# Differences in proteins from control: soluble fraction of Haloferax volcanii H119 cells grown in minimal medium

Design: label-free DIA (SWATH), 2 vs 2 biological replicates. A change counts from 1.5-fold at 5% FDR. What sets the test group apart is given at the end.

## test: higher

| gene | description | fold change | q |
| --- | --- | --- | --- |
| HVO_2009 | DUF8103 domain-containing protein | 19× | 0.01 |
| HVO_1859 | UPF0104 family protein | 19× | 0.01 |
| HVO_2354 | Uncharacterized protein | 18× | 0.02 |
| HVO_1004 | Uncharacterized protein | 17× | 0.03 |
| sph3 | Smc-like protein Sph3 | 16× | 0.04 |
| suhB4 | probable inositol-1(or 4)-monophosphatase / fructose-1,6-bisphosphatase, archaeal-type | 14× | 0.01 |
| HVO_1017 | ketosamine kinase domain protein | 11× | 0.02 |
| nuoCD2 | NADH dehydrogenase-like complex subunit CD | 11× | 0.03 |
| hsp20C | Hsp20-type molecular chaperone | 11× | 0.03 |
| pfdA | prefoldin alpha subunit | 11× | 0.03 |
| HVO_2928 | HTH-10 family transcription regulator | 9.9× | 0.04 |
| HVO_1480 | DUF7964 domain-containing protein | 9.3× | 0.03 |
| HVO_B0075 | DUF917 family protein | 9.2× | 0.03 |
| HVO_B0074 | DUF917 family protein | 9.1× | 0.03 |
| HVO_0506 | ABC-type transport system ATP-binding/permease protein | 8.5× | 0.03 |
| bcp2 | peroxiredoxin domain protein | 7.3× | 0.03 |
| dppF11 | ABC-type transport system ATP-binding protein (probable substrate dipeptide/oligopeptide | 7.2× | 0.03 |
| hyuB2 | N-methylhydantoinase (ATP-hydrolyzing) B | 6.8× | 0.03 |
| HVO_1950 | Uncharacterized protein | 5.9× | 0.04 |
| HVO_1476 | DUF7961 domain-containing protein | 5.8× | 0.03 |
| hyuA2 | N-methylhydantoinase (ATP-hydrolyzing) A | 5.8× | 0.03 |
| HVO_2159A | Uncharacterized protein | 5.7× | 0.03 |
| HVO_1926 | SIMPL domain protein | 5.7× | 0.03 |
| HVO_2852 | AstE domain protein | 5.6× | 0.03 |
| rpoE1 | DNA-directed RNA polymerase subunit E | 5.3× | 0.03 |
| HVO_C0028 | Uncharacterized protein | 4.8× | 0.04 |
| dppD11 | ABC-type transport system ATP-binding protein (probable substrate dipeptide/oligopeptide | 4.6× | 0.03 |
| HVO_0091 | PHP domain protein | 4.3× | 0.04 |
| malQ | 4-alpha-glucanotransferase | 3.9× | 0.03 |
| HVO_B0077 | DUF917 family protein | 3.9× | 0.05 |
| endV | endonuclease 5 | 3.8× | 0.05 |
| hyuE | hydantoin racemase | 3.5× | 0.05 |
| HVO_0508 | Uncharacterized protein | 3.2× | 0.03 |
| HVO_B0047 | ABC-type transport system periplasmic substrate-binding protein | 3.2× | 0.03 |
| HVO_1264 | DUF304 domain protein | 2.9× | 0.05 |
| rps6e | 30S ribosomal protein S6e | 2.6× | 0.04 |

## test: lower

| gene | name | fold change | q |
| --- | --- | --- | --- |
| iucC | siderophore biosynthesis protein IucC | 14× | 0.03 |
| guaB2 | inosine-5'-monophosphate dehydrogenase | 11× | 0.03 |
| HVO_0685 | DUF3100 family protein | 5× | 0.03 |
| rpl18 | Large ribosomal subunit protein uL18 | 2.9× | 0.04 |
| dim2 | probable ribosome biogenesis protein Dim2 | 2.7× | 0.03 |
| rpl16 | 50S ribosomal protein L16 | 2.6× | 0.03 |
| rpl31e | 50S ribosomal protein L31e | 2.5× | 0.03 |

The two groups: low iron vs normal iron. Haloferax volcanii strain H119 was grown at 45 °C in high-salt minimal medium either with the standard ferrous sulfate supplement or with it omitted, without chelators, so residual iron remains but growth is strongly retarded. Cells were harvested in exponential phase and the soluble fraction left after ultracentrifugal removal of membranes was compared between the two conditions. Iron is a cofactor for respiration, iron–sulfur enzymes and nucleotide metabolism, so its shortage can affect many pathways.

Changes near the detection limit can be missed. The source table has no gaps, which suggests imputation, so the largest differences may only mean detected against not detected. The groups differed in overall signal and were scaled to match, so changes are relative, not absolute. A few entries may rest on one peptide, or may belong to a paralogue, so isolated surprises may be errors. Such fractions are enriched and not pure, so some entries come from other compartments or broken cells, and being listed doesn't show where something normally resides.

Under low iron, the stress chaperones Hsp20C and prefoldin, a peroxiredoxin and an NADH dehydrogenase-like subunit rise, while the siderophore biosynthesis protein IucC falls sharply, an unexpected direction for a siderophore pathway under iron scarcity. Several large-subunit ribosomal proteins (uL18, L16, L31e) and the ribosome biogenesis factor Dim2 are lower, in line with the slower growth of iron-starved cells.